Title: Escherichia coli bcp, Peroxiredoxin Bcp [P0AE52]

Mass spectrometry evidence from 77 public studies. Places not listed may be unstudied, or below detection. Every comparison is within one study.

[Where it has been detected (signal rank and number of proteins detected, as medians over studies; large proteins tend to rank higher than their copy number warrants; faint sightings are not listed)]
* cultured cells (Escherichia coli with Escherichia virus T7); no. 250 of 2700 (1 study)
* cultured cells (Escherichia coli with Escherichia phage hildybeyeler); no. 300 of 2400 (1 study)
* biofilm; no. 340 of 2100 (2 studies, 300 to 380)
* cultured cells; no. 360 of 1600 (67 studies, middle half 230 to 470)
* cultured cells (Escherichia coli with Piromyces finnis); no. 460 of 1600 (1 study)
* cultured cells (Escherichia coli with Eggerthella lenta); no. 480 of 1300 (1 study)
* adhered cells; no. 540 of 1000 (1 study)
* SNU-C5 cells (Homo sapiens with Escherichia coli); no. 3800 of 9100 (1 study)

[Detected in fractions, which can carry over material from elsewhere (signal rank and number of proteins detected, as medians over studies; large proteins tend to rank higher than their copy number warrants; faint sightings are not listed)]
* cultured cells, soluble fraction; no. 220 of 2100 (1 study)
* cultured cells, Tris-soluble fraction; no. 170 of 830 (1 study)
* cultured cells, OOPS interphase; no. 200 of 1100 (1 study)
* cultured cells, ribosomes; no. 170 of 660 (1 study)
* culture medium (Escherichia phage lambda with Escherichia coli); no. 270 of 1500 (1 study)
* cultured cells, insoluble fraction; no. 340 of 2000 (2 studies, 210 to 460)
* cultured cells, protein aggregates; no. 610 of 2400 (1 study)

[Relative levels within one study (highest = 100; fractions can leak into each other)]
* fractions of cultured cells: Tris-soluble fraction 100

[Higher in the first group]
* 0.5 mM IPTG vs no IPTG, phaB plasmid — engineered E. coli strain MX203 cultures — 1.6x (n=3)
* EPEC-0 infection (2 h) vs uninfected — human SNU-C5 colorectal cancer cells — 24x (n=2)
* EPEC-1 infection (2 h) vs uninfected — human SNU-C5 colorectal cancer cells — 130x (n=2)
* EPEC-2 infection (2 h) vs uninfected — human SNU-C5 colorectal cancer cells — 110x (n=2)
* EPEC-1 TirAA infection (2 h) vs uninfected — human SNU-C5 colorectal cancer cells — 160x (n=2)

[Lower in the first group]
* periplasmic hGH production (PhoA signal peptide) vs empty vector — Escherichia coli W3110 Δrha cells carrying a rhamnose-inducible expression vector, grown in LB — 4.8x (n=3)

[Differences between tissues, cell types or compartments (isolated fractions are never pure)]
* Tris/Triton X-100-soluble fraction vs Tris-soluble fraction — Escherichia coli K-12 MG1655 cells grown in LB to early stationary phase — quantified only in Tris-soluble (n=3)
* outer membrane vesicles vs parent whole bacteria — Escherichia coli cultured cells — 16x lower (n=3)